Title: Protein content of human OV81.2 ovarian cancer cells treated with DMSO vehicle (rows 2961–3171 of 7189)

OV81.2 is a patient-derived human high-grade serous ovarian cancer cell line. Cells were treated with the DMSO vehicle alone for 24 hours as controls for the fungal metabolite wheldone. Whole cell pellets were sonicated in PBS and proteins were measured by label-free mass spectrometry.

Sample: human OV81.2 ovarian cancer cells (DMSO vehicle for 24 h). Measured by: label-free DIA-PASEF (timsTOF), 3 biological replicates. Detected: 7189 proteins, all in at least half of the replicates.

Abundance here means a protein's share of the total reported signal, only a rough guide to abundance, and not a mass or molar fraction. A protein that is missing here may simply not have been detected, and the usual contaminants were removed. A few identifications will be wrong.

{"gene": "POLR1G", "accession": "O15446", "description": "DNA-directed RNA polymerase I subunit RPA34", "share (ppm)": 51, "detected_in": "3/3"}
{"gene": "RNMT", "accession": "O43148", "description": "mRNA cap guanine-N(7) methyltransferase", "share (ppm)": 51, "detected_in": "3/3"}
{"gene": "MTMR6", "accession": "Q9Y217", "description": "Phosphatidylinositol-3,5-bisphosphate 3-phosphatase MTMR6", "share (ppm)": 51, "detected_in": "3/3"}
{"gene": "ZNF638", "accession": "Q14966", "description": "Zinc finger protein 638", "share (ppm)": 51, "detected_in": "3/3"}
{"gene": "MKRN2", "accession": "Q9H000", "description": "E3 ubiquitin-protein ligase makorin-2", "share (ppm)": 51, "detected_in": "3/3"}
{"gene": "THEM6", "accession": "Q8WUY1", "description": "Protein THEM6", "share (ppm)": 51, "detected_in": "3/3"}
{"gene": "FRYL", "accession": "O94915", "description": "Protein furry homolog-like", "share (ppm)": 51, "detected_in": "3/3"}
{"gene": "CCDC51", "accession": "Q96ER9", "description": "Mitochondrial potassium channel", "share (ppm)": 51, "detected_in": "3/3"}
{"gene": "UXT", "accession": "Q9UBK9", "description": "Protein UXT", "share (ppm)": 51, "detected_in": "3/3"}
{"gene": "SUGP2", "accession": "Q8IX01", "description": "SURP and G-patch domain-containing protein 2", "share (ppm)": 51, "detected_in": "3/3"}
{"gene": "CHRAC1", "accession": "Q9NRG0", "description": "Chromatin accessibility complex protein 1", "share (ppm)": 51, "detected_in": "3/3"}
{"gene": "DDX20", "accession": "Q9UHI6", "description": "Probable ATP-dependent RNA helicase DDX20", "share (ppm)": 51, "detected_in": "3/3"}
{"gene": "TAF9B", "accession": "Q9HBM6", "description": "Transcription initiation factor TFIID subunit 9B", "share (ppm)": 51, "detected_in": "3/3"}
{"gene": "EGLN1", "accession": "Q9GZT9", "description": "Egl nine homolog 1", "share (ppm)": 51, "detected_in": "3/3"}
{"gene": "CLIC4", "accession": "Q9Y696", "description": "Chloride intracellular channel protein 4", "share (ppm)": 51, "detected_in": "3/3"}
{"gene": "CHID1", "accession": "Q9BWS9", "description": "Chitinase domain-containing protein 1", "share (ppm)": 51, "detected_in": "3/3"}
{"gene": "SFSWAP", "accession": "Q12872", "description": "Splicing factor, suppressor of white-apricot homolog", "share (ppm)": 51, "detected_in": "3/3"}
{"gene": "CASK", "accession": "O14936", "description": "Peripheral plasma membrane protein CASK", "share (ppm)": 51, "detected_in": "3/3"}
{"gene": "MARS2", "accession": "Q96GW9", "description": "Methionine--tRNA ligase, mitochondrial", "share (ppm)": 51, "detected_in": "3/3"}
{"gene": "LIG1", "accession": "P18858", "description": "DNA ligase 1", "share (ppm)": 51, "detected_in": "3/3"}
{"gene": "TBL2", "accession": "Q9Y4P3", "description": "Transducin beta-like protein 2", "share (ppm)": 51, "detected_in": "3/3"}
{"gene": "CD46", "accession": "P15529", "description": "Membrane cofactor protein", "share (ppm)": 51, "detected_in": "3/3"}
{"gene": "C12orf57", "accession": "Q99622", "description": "Protein C10", "share (ppm)": 51, "detected_in": "3/3"}
{"gene": "GALK2", "accession": "Q01415", "description": "N-acetylgalactosamine kinase", "share (ppm)": 51, "detected_in": "3/3"}
{"gene": "RNF214", "accession": "Q8ND24", "description": "RING finger protein 214", "share (ppm)": 51, "detected_in": "3/3"}
{"gene": "TRAM1", "accession": "Q15629", "description": "Translocating chain-associated membrane protein 1", "share (ppm)": 51, "detected_in": "3/3"}
{"gene": "GNPDA2", "accession": "Q8TDQ7", "description": "Glucosamine-6-phosphate deaminase 2", "share (ppm)": 51, "detected_in": "3/3"}
{"gene": "AKT1S1", "accession": "Q96B36", "description": "Proline-rich AKT1 substrate 1", "share (ppm)": 51, "detected_in": "3/3"}
{"gene": "PALS1", "accession": "Q8N3R9", "description": "Protein PALS1", "share (ppm)": 51, "detected_in": "3/3"}
{"gene": "ESYT2", "accession": "A0FGR8", "description": "Extended synaptotagmin-2", "share (ppm)": 51, "detected_in": "3/3"}
{"gene": "PITPNA", "accession": "Q00169", "description": "Phosphatidylinositol transfer protein alpha isoform", "share (ppm)": 51, "detected_in": "3/3"}
{"gene": "XYLB", "accession": "O75191", "description": "Xylulose kinase", "share (ppm)": 51, "detected_in": "3/3"}
{"gene": "MMUT", "accession": "P22033", "description": "Methylmalonyl-CoA mutase, mitochondrial", "share (ppm)": 51, "detected_in": "3/3"}
{"gene": "ORC6", "accession": "Q9Y5N6", "description": "Origin recognition complex subunit 6", "share (ppm)": 51, "detected_in": "3/3"}
{"gene": "PRORP", "accession": "O15091", "description": "Mitochondrial ribonuclease P catalytic subunit", "share (ppm)": 51, "detected_in": "3/3"}
{"gene": "SLC25A15", "accession": "Q9Y619", "description": "Mitochondrial ornithine transporter 1", "share (ppm)": 51, "detected_in": "3/3"}
{"gene": "DDI2", "accession": "Q5TDH0", "description": "Protein DDI1 homolog 2", "share (ppm)": 51, "detected_in": "3/3"}
{"gene": "GON4L", "accession": "Q3T8J9", "description": "GON-4-like protein", "share (ppm)": 51, "detected_in": "3/3"}
{"gene": "IRF3", "accession": "Q14653", "description": "Interferon regulatory factor 3", "share (ppm)": 51, "detected_in": "3/3"}
{"gene": "INTS11", "accession": "Q5TA45", "description": "Integrator complex subunit 11", "share (ppm)": 50, "detected_in": "3/3"}
{"gene": "DHX37", "accession": "Q8IY37", "description": "Probable ATP-dependent RNA helicase DHX37", "share (ppm)": 50, "detected_in": "3/3"}
{"gene": "COG5", "accession": "Q9UP83", "description": "Conserved oligomeric Golgi complex subunit 5", "share (ppm)": 50, "detected_in": "3/3"}
{"gene": "RPF1", "accession": "Q9H9Y2", "description": "Ribosome production factor 1", "share (ppm)": 50, "detected_in": "3/3"}
{"gene": "MRM3", "accession": "Q9HC36", "description": "rRNA methyltransferase 3, mitochondrial", "share (ppm)": 50, "detected_in": "3/3"}
{"gene": "CWC27", "accession": "Q6UX04", "description": "Spliceosome-associated protein CWC27 homolog", "share (ppm)": 50, "detected_in": "3/3"}
{"gene": "CLASP2", "accession": "O75122", "description": "CLIP-associating protein 2", "share (ppm)": 50, "detected_in": "3/3"}
{"gene": "PPP3CA", "accession": "Q08209", "description": "Protein phosphatase 3 catalytic subunit alpha", "share (ppm)": 50, "detected_in": "3/3"}
{"gene": "CFAP298", "accession": "P57076", "description": "Cilia- and flagella-associated protein 298", "share (ppm)": 50, "detected_in": "3/3"}
{"gene": "UTP3", "accession": "Q9NQZ2", "description": "Something about silencing protein 10", "share (ppm)": 50, "detected_in": "3/3"}
{"gene": "CC2D2A", "accession": "Q9P2K1", "description": "Coiled-coil and C2 domain-containing protein 2A", "share (ppm)": 50, "detected_in": "3/3"}
{"gene": "GGCT", "accession": "O75223", "description": "Gamma-glutamylcyclotransferase", "share (ppm)": 50, "detected_in": "3/3"}
{"gene": "MGME1", "accession": "Q9BQP7", "description": "Mitochondrial genome maintenance exonuclease 1", "share (ppm)": 50, "detected_in": "3/3"}
{"gene": "KLHDC4", "accession": "Q8TBB5", "description": "Kelch domain-containing protein 4", "share (ppm)": 50, "detected_in": "3/3"}
{"gene": "LANCL2", "accession": "Q9NS86", "description": "LanC-like protein 2", "share (ppm)": 50, "detected_in": "3/3"}
{"gene": "ACADSB", "accession": "P45954", "description": "Short/branched chain specific acyl-CoA dehydrogenase, mitochondrial", "share (ppm)": 50, "detected_in": "3/3"}
{"gene": "NOC3L", "accession": "Q8WTT2", "description": "Nucleolar complex protein 3 homolog", "share (ppm)": 50, "detected_in": "3/3"}
{"gene": "NSMCE1", "accession": "Q8WV22", "description": "Non-structural maintenance of chromosomes element 1 homolog", "share (ppm)": 50, "detected_in": "3/3"}
{"gene": "TRMT6", "accession": "Q9UJA5", "description": "tRNA (adenine(58)-N(1))-methyltransferase non-catalytic subunit TRM6", "share (ppm)": 50, "detected_in": "3/3"}
{"gene": "UBXN7", "accession": "O94888", "description": "UBX domain-containing protein 7", "share (ppm)": 50, "detected_in": "3/3"}
{"gene": "DCP1A", "accession": "Q9NPI6", "description": "mRNA-decapping enzyme 1A", "share (ppm)": 50, "detected_in": "3/3"}
{"gene": "GATC", "accession": "O43716", "description": "Glutamyl-tRNA(Gln) amidotransferase subunit C, mitochondrial", "share (ppm)": 50, "detected_in": "3/3"}
{"gene": "BUD31", "accession": "P41223", "description": "Protein BUD31 homolog", "share (ppm)": 50, "detected_in": "3/3"}
{"gene": "UBE3C", "accession": "Q15386", "description": "Ubiquitin-protein ligase E3C", "share (ppm)": 50, "detected_in": "3/3"}
{"gene": "NDUFB7", "accession": "P17568", "description": "NADH dehydrogenase [ubiquinone] 1 beta subcomplex subunit 7", "share (ppm)": 50, "detected_in": "3/3"}
{"gene": "SENP3", "accession": "Q9H4L4", "description": "Sentrin-specific protease 3", "share (ppm)": 50, "detected_in": "3/3"}
{"gene": "HARS2", "accession": "P49590", "description": "Histidine--tRNA ligase, mitochondrial", "share (ppm)": 50, "detected_in": "3/3"}
{"gene": "NAPG", "accession": "Q99747", "description": "Gamma-soluble NSF attachment protein", "share (ppm)": 50, "detected_in": "3/3"}
{"gene": "YJU2", "accession": "Q9BW85", "description": "Splicing factor YJU2", "share (ppm)": 50, "detected_in": "3/3"}
{"gene": "CEP55", "accession": "Q53EZ4", "description": "Centrosomal protein of 55 kDa", "share (ppm)": 50, "detected_in": "3/3"}
{"gene": "ZNF532", "accession": "Q9HCE3", "description": "Zinc finger protein 532", "share (ppm)": 50, "detected_in": "3/3"}
{"gene": "YIPF5", "accession": "Q969M3", "description": "Protein YIPF5", "share (ppm)": 50, "detected_in": "3/3"}
{"gene": "PPHLN1", "accession": "Q8NEY8", "description": "Periphilin-1", "share (ppm)": 50, "detected_in": "3/3"}
{"gene": "MRRF", "accession": "Q96E11", "description": "Ribosome-recycling factor, mitochondrial", "share (ppm)": 50, "detected_in": "3/3"}
{"gene": "BAZ1A", "accession": "Q9NRL2", "description": "Bromodomain adjacent to zinc finger domain protein 1A", "share (ppm)": 50, "detected_in": "3/3"}
{"gene": "HIGD2A", "accession": "Q9BW72", "description": "HIG1 domain family member 2A, mitochondrial", "share (ppm)": 50, "detected_in": "3/3"}
{"gene": "IMPA2", "accession": "O14732", "description": "Inositol monophosphatase 2", "share (ppm)": 50, "detected_in": "3/3"}
{"gene": "SYNJ2BP", "accession": "P57105", "description": "Synaptojanin-2-binding protein", "share (ppm)": 50, "detected_in": "3/3"}
{"gene": "RBM22", "accession": "Q9NW64", "description": "Pre-mRNA-splicing factor RBM22", "share (ppm)": 50, "detected_in": "3/3"}
{"gene": "NUCKS1", "accession": "Q9H1E3", "description": "Nuclear ubiquitous casein and cyclin-dependent kinase substrate 1", "share (ppm)": 50, "detected_in": "3/3"}
{"gene": "PDZD11", "accession": "Q5EBL8", "description": "PDZ domain-containing protein 11", "share (ppm)": 50, "detected_in": "3/3"}
{"gene": "ETNK1", "accession": "Q9HBU6", "description": "Ethanolamine kinase 1", "share (ppm)": 50, "detected_in": "3/3"}
{"gene": "PIH1D1", "accession": "Q9NWS0", "description": "PIH1 domain-containing protein 1", "share (ppm)": 49, "detected_in": "3/3"}
{"gene": "SPATS2", "accession": "Q86XZ4", "description": "Spermatogenesis-associated serine-rich protein 2", "share (ppm)": 49, "detected_in": "3/3"}
{"gene": "MEOX1", "accession": "P50221", "description": "Homeobox protein MOX-1", "share (ppm)": 49, "detected_in": "3/3"}
{"gene": "REEP4", "accession": "Q9H6H4", "description": "Receptor expression-enhancing protein 4", "share (ppm)": 49, "detected_in": "3/3"}
{"gene": "PIK3R4", "accession": "Q99570", "description": "Phosphoinositide 3-kinase regulatory subunit 4", "share (ppm)": 49, "detected_in": "3/3"}
{"gene": "ALG2", "accession": "Q9H553", "description": "Alpha-1,3/1,6-mannosyltransferase ALG2", "share (ppm)": 49, "detected_in": "3/3"}
{"gene": "THAP12", "accession": "O43422", "description": "52 kDa repressor of the inhibitor of the protein kinase", "share (ppm)": 49, "detected_in": "3/3"}
{"gene": "UBL7", "accession": "Q96S82", "description": "Ubiquitin-like protein 7", "share (ppm)": 49, "detected_in": "3/3"}
{"gene": "CCNA2", "accession": "P20248", "description": "Cyclin-A2", "share (ppm)": 49, "detected_in": "3/3"}
{"gene": "MRPS25", "accession": "P82663", "description": "Small ribosomal subunit protein mS25", "share (ppm)": 49, "detected_in": "3/3"}
{"gene": "STRN4", "accession": "Q9NRL3", "description": "Striatin-4", "share (ppm)": 49, "detected_in": "3/3"}
{"gene": "ALDH16A1", "accession": "Q8IZ83", "description": "Aldehyde dehydrogenase family 16 member A1", "share (ppm)": 49, "detected_in": "3/3"}
{"gene": "AAK1", "accession": "Q2M2I8", "description": "AP2-associated protein kinase 1", "share (ppm)": 49, "detected_in": "3/3"}
{"gene": "BCKDHA", "accession": "P12694", "description": "2-oxoisovalerate dehydrogenase subunit alpha, mitochondrial", "share (ppm)": 49, "detected_in": "3/3"}
{"gene": "RAB9A", "accession": "P51151", "description": "Ras-related protein Rab-9A", "share (ppm)": 49, "detected_in": "3/3"}
{"gene": "PNPO", "accession": "Q9NVS9", "description": "Pyridoxine-5'-phosphate oxidase", "share (ppm)": 49, "detected_in": "3/3"}
{"gene": "GIT1", "accession": "Q9Y2X7", "description": "ARF GTPase-activating protein GIT1", "share (ppm)": 49, "detected_in": "3/3"}
{"gene": "GCFC2", "accession": "P16383", "description": "Intron Large complex component GCFC2", "share (ppm)": 49, "detected_in": "3/3"}
{"gene": "HIBADH", "accession": "P31937", "description": "3-hydroxyisobutyrate dehydrogenase, mitochondrial", "share (ppm)": 49, "detected_in": "3/3"}
{"gene": "ROCK1", "accession": "Q13464", "description": "Rho-associated protein kinase 1", "share (ppm)": 49, "detected_in": "3/3"}
{"gene": "FANCI", "accession": "Q9NVI1", "description": "Fanconi anemia group I protein", "share (ppm)": 49, "detected_in": "3/3"}
{"gene": "NUFIP2", "accession": "Q7Z417", "description": "FMR1-interacting protein NUFIP2", "share (ppm)": 49, "detected_in": "3/3"}
{"gene": "KIFC1", "accession": "Q9BW19", "description": "Kinesin-like protein KIFC1", "share (ppm)": 49, "detected_in": "3/3"}
{"gene": "IPO9", "accession": "Q96P70", "description": "Importin-9", "share (ppm)": 49, "detected_in": "3/3"}
{"gene": "RPL37", "accession": "P61927", "description": "Large ribosomal subunit protein eL37", "share (ppm)": 49, "detected_in": "2/3"}
{"gene": "MRPL23", "accession": "Q16540", "description": "Large ribosomal subunit protein uL23m", "share (ppm)": 49, "detected_in": "3/3"}
{"gene": "MED11", "accession": "Q9P086", "description": "Mediator of RNA polymerase II transcription subunit 11", "share (ppm)": 49, "detected_in": "3/3"}
{"gene": "UBE2Z", "accession": "Q9H832", "description": "Ubiquitin-conjugating enzyme E2 Z", "share (ppm)": 49, "detected_in": "3/3"}
{"gene": "NENF", "accession": "Q9UMX5", "description": "Neudesin", "share (ppm)": 49, "detected_in": "3/3"}
{"gene": "GTF2F1", "accession": "P35269", "description": "General transcription factor IIF subunit 1", "share (ppm)": 49, "detected_in": "3/3"}
{"gene": "ZC3H13", "accession": "Q5T200", "description": "Zinc finger CCCH domain-containing protein 13", "share (ppm)": 49, "detected_in": "3/3"}
{"gene": "RECQL", "accession": "P46063", "description": "ATP-dependent DNA helicase Q1", "share (ppm)": 49, "detected_in": "3/3"}
{"gene": "NFKB2", "accession": "Q00653", "description": "Nuclear factor NF-kappa-B p100 subunit", "share (ppm)": 49, "detected_in": "3/3"}
{"gene": "C2orf69", "accession": "Q8N8R5", "description": "Mitochondrial protein C2orf69", "share (ppm)": 49, "detected_in": "3/3"}
{"gene": "SH3GL1", "accession": "Q99961", "description": "Endophilin-A2", "share (ppm)": 49, "detected_in": "3/3"}
{"gene": "DDRGK1", "accession": "Q96HY6", "description": "DDRGK domain-containing protein 1", "share (ppm)": 49, "detected_in": "3/3"}
{"gene": "PNPLA6", "accession": "Q8IY17", "description": "Patatin-like phospholipase domain-containing protein 6", "share (ppm)": 49, "detected_in": "3/3"}
{"gene": "WWTR1", "accession": "Q9GZV5", "description": "WW domain-containing transcription regulator protein 1", "share (ppm)": 49, "detected_in": "3/3"}
{"gene": "CNOT3", "accession": "O75175", "description": "CCR4-NOT transcription complex subunit 3", "share (ppm)": 49, "detected_in": "3/3"}
{"gene": "TCAF1", "accession": "Q9Y4C2", "description": "TRPM8 channel-associated factor 1", "share (ppm)": 49, "detected_in": "3/3"}
{"gene": "ZC3H18", "accession": "Q86VM9", "description": "Zinc finger CCCH domain-containing protein 18", "share (ppm)": 48, "detected_in": "3/3"}
{"gene": "MOB4", "accession": "Q9Y3A3", "description": "MOB-like protein phocein", "share (ppm)": 48, "detected_in": "3/3"}
{"gene": "NLRP2", "accession": "Q9NX02", "description": "NACHT, LRR and PYD domains-containing protein 2", "share (ppm)": 48, "detected_in": "3/3"}
{"gene": "NIPSNAP2", "accession": "O75323", "description": "Protein NipSnap homolog 2", "share (ppm)": 48, "detected_in": "3/3"}
{"gene": "ANKZF1", "accession": "Q9H8Y5", "description": "tRNA endonuclease ANKZF1", "share (ppm)": 48, "detected_in": "3/3"}
{"gene": "NSD2", "accession": "O96028", "description": "Histone-lysine N-methyltransferase NSD2", "share (ppm)": 48, "detected_in": "3/3"}
{"gene": "DECR2", "accession": "Q9NUI1", "description": "Peroxisomal 2,4-dienoyl-CoA reductase [(3E)-enoyl-CoA-producing]", "share (ppm)": 48, "detected_in": "3/3"}
{"gene": "GTPBP1", "accession": "O00178", "description": "GTP-binding protein 1", "share (ppm)": 48, "detected_in": "3/3"}
{"gene": "FKBP9", "accession": "O95302", "description": "Peptidyl-prolyl cis-trans isomerase FKBP9", "share (ppm)": 48, "detected_in": "3/3"}
{"gene": "GALNT7", "accession": "Q86SF2", "description": "N-acetylgalactosaminyltransferase 7", "share (ppm)": 48, "detected_in": "3/3"}
{"gene": "PDCD4", "accession": "Q53EL6", "description": "Programmed cell death protein 4", "share (ppm)": 48, "detected_in": "3/3"}
{"gene": "ZWINT", "accession": "O95229", "description": "Outer kinetochore KNL1 complex subunit ZWINT", "share (ppm)": 48, "detected_in": "3/3"}
{"gene": "FBXO7", "accession": "Q9Y3I1", "description": "F-box only protein 7", "share (ppm)": 48, "detected_in": "3/3"}
{"gene": "INPPL1", "accession": "O15357", "description": "Phosphatidylinositol 3,4,5-trisphosphate 5-phosphatase 2", "share (ppm)": 48, "detected_in": "3/3"}
{"gene": "ACAA1", "accession": "P09110", "description": "3-ketoacyl-CoA thiolase, peroxisomal", "share (ppm)": 48, "detected_in": "3/3"}
{"gene": "SPTBN2", "accession": "O15020", "description": "Spectrin beta chain, non-erythrocytic 2", "share (ppm)": 48, "detected_in": "3/3"}
{"gene": "NOP9", "accession": "Q86U38", "description": "Nucleolar protein 9", "share (ppm)": 48, "detected_in": "3/3"}
{"gene": "AGK", "accession": "Q53H12", "description": "Acylglycerol kinase, mitochondrial", "share (ppm)": 48, "detected_in": "3/3"}
{"gene": "PMM2", "accession": "O15305", "description": "Phosphomannomutase 2", "share (ppm)": 48, "detected_in": "3/3"}
{"gene": "GADD45GIP1", "accession": "Q8TAE8", "description": "Large ribosomal subunit protein mL64", "share (ppm)": 48, "detected_in": "3/3"}
{"gene": "MARK2", "accession": "Q7KZI7", "description": "Serine/threonine-protein kinase MARK2", "share (ppm)": 48, "detected_in": "3/3"}
{"gene": "TEX264", "accession": "Q9Y6I9", "description": "Testis-expressed protein 264", "share (ppm)": 48, "detected_in": "3/3"}
{"gene": "EMC4", "accession": "Q5J8M3", "description": "ER membrane protein complex subunit 4", "share (ppm)": 48, "detected_in": "3/3"}
{"gene": "USP9Y", "accession": "O00507", "description": "Ubiquitin carboxyl-terminal hydrolase 9Y", "share (ppm)": 48, "detected_in": "3/3"}
{"gene": "NFXL1", "accession": "Q6ZNB6", "description": "NF-X1-type zinc finger protein NFXL1", "share (ppm)": 48, "detected_in": "3/3"}
{"gene": "TARBP2", "accession": "Q15633", "description": "RISC-loading complex subunit TARBP2", "share (ppm)": 48, "detected_in": "3/3"}
{"gene": "SUOX", "accession": "P51687", "description": "Sulfite oxidase, mitochondrial", "share (ppm)": 48, "detected_in": "3/3"}
{"gene": "MTPAP", "accession": "Q9NVV4", "description": "Poly(A) RNA polymerase, mitochondrial", "share (ppm)": 48, "detected_in": "3/3"}
{"gene": "MKNK1", "accession": "Q9BUB5", "description": "MAP kinase-interacting serine/threonine-protein kinase 1", "share (ppm)": 48, "detected_in": "3/3"}
{"gene": "GTF2H3", "accession": "Q13889", "description": "General transcription factor IIH subunit 3", "share (ppm)": 48, "detected_in": "3/3"}
{"gene": "FAM114A1", "accession": "Q8IWE2", "description": "Protein NOXP20", "share (ppm)": 48, "detected_in": "3/3"}
{"gene": "CHMP4B", "accession": "Q9H444", "description": "Charged multivesicular body protein 4b", "share (ppm)": 48, "detected_in": "3/3"}
{"gene": "COA7", "accession": "Q96BR5", "description": "Cytochrome c oxidase assembly factor 7", "share (ppm)": 48, "detected_in": "3/3"}
{"gene": "SLC5A6", "accession": "Q9Y289", "description": "Sodium-dependent multivitamin transporter", "share (ppm)": 48, "detected_in": "3/3"}
{"gene": "PCYT2", "accession": "Q99447", "description": "Ethanolamine-phosphate cytidylyltransferase", "share (ppm)": 48, "detected_in": "3/3"}
{"gene": "CRYL1", "accession": "Q9Y2S2", "description": "Lambda-crystallin homolog", "share (ppm)": 48, "detected_in": "3/3"}
{"gene": "ADPRS", "accession": "Q9NX46", "description": "ADP-ribosylhydrolase ARH3", "share (ppm)": 48, "detected_in": "3/3"}
{"gene": "MYH14", "accession": "Q7Z406", "description": "Myosin-14", "share (ppm)": 48, "detected_in": "3/3"}
{"gene": "COQ8B", "accession": "Q96D53", "description": "Atypical kinase COQ8B, mitochondrial", "share (ppm)": 48, "detected_in": "3/3"}
{"gene": "UBE2L6", "accession": "O14933", "description": "Ubiquitin/ISG15-conjugating enzyme E2 L6", "share (ppm)": 48, "detected_in": "3/3"}
{"gene": "OTUD4", "accession": "Q01804", "description": "OTU domain-containing protein 4", "share (ppm)": 48, "detected_in": "3/3"}
{"gene": "TRAPPC5", "accession": "Q8IUR0", "description": "Trafficking protein particle complex subunit 5", "share (ppm)": 48, "detected_in": "3/3"}
{"gene": "CREG1", "accession": "O75629", "description": "Protein CREG1", "share (ppm)": 48, "detected_in": "3/3"}
{"gene": "POLR2J", "accession": "P52435", "description": "DNA-directed RNA polymerase II subunit RPB11-a", "share (ppm)": 48, "detected_in": "3/3"}
{"gene": "TXNDC9", "accession": "O14530", "description": "Thioredoxin domain-containing protein 9", "share (ppm)": 47, "detected_in": "3/3"}
{"gene": "NT5C3A", "accession": "Q9H0P0", "description": "Cytosolic 5'-nucleotidase 3A", "share (ppm)": 47, "detected_in": "3/3"}
{"gene": "DDA1", "accession": "Q9BW61", "description": "DET1- and DDB1-associated protein 1", "share (ppm)": 47, "detected_in": "3/3"}
{"gene": "PARN", "accession": "O95453", "description": "Poly(A)-specific ribonuclease PARN", "share (ppm)": 47, "detected_in": "3/3"}
{"gene": "GNPAT", "accession": "O15228", "description": "Dihydroxyacetone phosphate acyltransferase", "share (ppm)": 47, "detected_in": "3/3"}
{"gene": "NFS1", "accession": "Q9Y697", "description": "Cysteine desulfurase", "share (ppm)": 47, "detected_in": "3/3"}
{"gene": "COIL", "accession": "P38432", "description": "Coilin", "share (ppm)": 47, "detected_in": "3/3"}
{"gene": "TMX3", "accession": "Q96JJ7", "description": "Protein disulfide-isomerase TMX3", "share (ppm)": 47, "detected_in": "3/3"}
{"gene": "CHAF1A", "accession": "Q13111", "description": "Chromatin assembly factor 1 subunit A", "share (ppm)": 47, "detected_in": "3/3"}
{"gene": "IER3IP1", "accession": "Q9Y5U9", "description": "Immediate early response 3-interacting protein 1", "share (ppm)": 47, "detected_in": "3/3"}
{"gene": "RPUSD2", "accession": "Q8IZ73", "description": "Pseudouridylate synthase RPUSD2", "share (ppm)": 47, "detected_in": "3/3"}
{"gene": "SURF1", "accession": "Q15526", "description": "Surfeit locus protein 1", "share (ppm)": 47, "detected_in": "3/3"}
{"gene": "SCRN2", "accession": "Q96FV2", "description": "Secernin-2", "share (ppm)": 47, "detected_in": "3/3"}
{"gene": "TIMM8B", "accession": "Q9Y5J9", "description": "Mitochondrial import inner membrane translocase subunit Tim8 B", "share (ppm)": 47, "detected_in": "3/3"}
{"gene": "RPRD2", "accession": "Q5VT52", "description": "Regulation of nuclear pre-mRNA domain-containing protein 2", "share (ppm)": 47, "detected_in": "3/3"}
{"gene": "PRKAB1", "accession": "Q9Y478", "description": "5'-AMP-activated protein kinase subunit beta-1", "share (ppm)": 47, "detected_in": "3/3"}
{"gene": "HMGN1", "accession": "P05114", "description": "Non-histone chromosomal protein HMG-14", "share (ppm)": 47, "detected_in": "3/3"}
{"gene": "GLDC", "accession": "P23378", "description": "Glycine dehydrogenase (decarboxylating), mitochondrial", "share (ppm)": 47, "detected_in": "3/3"}
{"gene": "NDUFAF3", "accession": "Q9BU61", "description": "NADH dehydrogenase [ubiquinone] 1 alpha subcomplex assembly factor 3", "share (ppm)": 47, "detected_in": "3/3"}
{"gene": "POLRMT", "accession": "O00411", "description": "DNA-directed RNA polymerase, mitochondrial", "share (ppm)": 47, "detected_in": "3/3"}
{"gene": "CIRBP", "accession": "Q14011", "description": "Cold-inducible RNA-binding protein", "share (ppm)": 47, "detected_in": "3/3"}
{"gene": "SYF2", "accession": "O95926", "description": "Pre-mRNA-splicing factor SYF2", "share (ppm)": 47, "detected_in": "3/3"}
{"gene": "DNAJC3", "accession": "Q13217", "description": "DnaJ homolog subfamily C member 3", "share (ppm)": 47, "detected_in": "3/3"}
{"gene": "RSF1", "accession": "Q96T23", "description": "Remodeling and spacing factor 1", "share (ppm)": 47, "detected_in": "3/3"}
{"gene": "QRICH1", "accession": "Q2TAL8", "description": "Transcriptional regulator QRICH1", "share (ppm)": 47, "detected_in": "3/3"}
{"gene": "POLR3B", "accession": "Q9NW08", "description": "DNA-directed RNA polymerase III subunit RPC2", "share (ppm)": 47, "detected_in": "3/3"}
{"gene": "DEF6", "accession": "Q9H4E7", "description": "Differentially expressed in FDCP 6 homolog", "share (ppm)": 47, "detected_in": "3/3"}
{"gene": "ABHD11", "accession": "Q8NFV4", "description": "sn-1-specific diacylglycerol lipase ABHD11", "share (ppm)": 47, "detected_in": "3/3"}
{"gene": "FPGS", "accession": "Q05932", "description": "Folylpolyglutamate synthase, mitochondrial", "share (ppm)": 47, "detected_in": "3/3"}
{"gene": "RNF20", "accession": "Q5VTR2", "description": "E3 ubiquitin-protein ligase BRE1A", "share (ppm)": 47, "detected_in": "3/3"}
{"gene": "MYO6", "accession": "Q9UM54", "description": "Unconventional myosin-VI", "share (ppm)": 47, "detected_in": "3/3"}
{"gene": "HM13", "accession": "Q8TCT9", "description": "Signal peptide peptidase", "share (ppm)": 47, "detected_in": "3/3"}
{"gene": "NOP53", "accession": "Q9NZM5", "description": "Ribosome biogenesis protein NOP53", "share (ppm)": 47, "detected_in": "3/3"}
{"gene": "UBR1", "accession": "Q8IWV7", "description": "E3 ubiquitin-protein ligase UBR1", "share (ppm)": 47, "detected_in": "3/3"}
{"gene": "TMEM163", "accession": "Q8TC26", "description": "Transmembrane protein 163", "share (ppm)": 47, "detected_in": "3/3"}
{"gene": "DNM1", "accession": "Q05193", "description": "Dynamin-1", "share (ppm)": 47, "detected_in": "3/3"}
{"gene": "BUD13", "accession": "Q9BRD0", "description": "BUD13 homolog", "share (ppm)": 47, "detected_in": "3/3"}
{"gene": "RBMS1", "accession": "P29558", "description": "RNA-binding motif, single-stranded-interacting protein 1", "share (ppm)": 47, "detected_in": "3/3"}
{"gene": "ZCCHC8", "accession": "Q6NZY4", "description": "Zinc finger CCHC domain-containing protein 8", "share (ppm)": 47, "detected_in": "3/3"}
{"gene": "PINX1", "accession": "Q96BK5", "description": "PIN2/TERF1-interacting telomerase inhibitor 1", "share (ppm)": 47, "detected_in": "3/3"}
{"gene": "ZDHHC6", "accession": "Q9H6R6", "description": "Palmitoyltransferase ZDHHC6", "share (ppm)": 46, "detected_in": "3/3"}
{"gene": "USP34", "accession": "Q70CQ2", "description": "Ubiquitin carboxyl-terminal hydrolase 34", "share (ppm)": 46, "detected_in": "3/3"}
{"gene": "POLR2E", "accession": "P19388", "description": "DNA-directed RNA polymerases I, II, and III subunit RPABC1", "share (ppm)": 46, "detected_in": "3/3"}
{"gene": "NAA25", "accession": "Q14CX7", "description": "N-alpha-acetyltransferase 25, NatB auxiliary subunit", "share (ppm)": 46, "detected_in": "3/3"}
{"gene": "NDUFV3", "accession": "P56181", "description": "NADH dehydrogenase [ubiquinone] flavoprotein 3, mitochondrial", "share (ppm)": 46, "detected_in": "3/3"}
{"gene": "MED4", "accession": "Q9NPJ6", "description": "Mediator of RNA polymerase II transcription subunit 4", "share (ppm)": 46, "detected_in": "3/3"}